Zea mays ZEAMMB73_Zm00001d006008, Heat shock protein 90-2 [A0A1D6ES21]

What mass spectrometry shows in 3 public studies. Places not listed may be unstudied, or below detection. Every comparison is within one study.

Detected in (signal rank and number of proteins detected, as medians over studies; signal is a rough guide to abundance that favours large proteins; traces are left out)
• root (Zea mays with Herbaspirillum seropedicae) | #56 of 1000 (1 study)
• embryo | #230 of 1700 (1 study)
• callus | #730 of 1400 (1 study)
• leaf | #940 of 1700 (1 study)

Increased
• water stress vs well-watered [leaves of drought-sensitive popcorn inbred line L61 (Zea mays var. everta)]: 2.4-fold (n=3)

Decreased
• callus induced from immature embryo (one month) vs immature embryo [callus induced in culture from immature zygotic embryos of maize Tuxpeño VS-535 vs immature zygotic embryos of maize Tuxpeño VS-535]: 3.4-fold (n=3)
• callus induced from mature embryo (one month) vs mature embryo [callus induced in culture from mature zygotic embryos of maize Tuxpeño VS-535 vs mature zygotic embryos of maize Tuxpeño VS-535]: 2.8-fold (n=3)